**murC – UDP-N-acetylmuramate--L-alanine ligase in Clostridioides difficile**

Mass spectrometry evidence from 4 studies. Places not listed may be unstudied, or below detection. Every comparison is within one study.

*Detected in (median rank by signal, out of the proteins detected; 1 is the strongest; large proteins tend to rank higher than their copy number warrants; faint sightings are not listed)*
spores [#110 of 1100 (1 study)]
cultured cells (Clostridioides difficile with Agathobacter rectalis) [#290 of 1700 (1 study)]
cultured cells [#320 of 1600 (3 studies, 200 to 340)]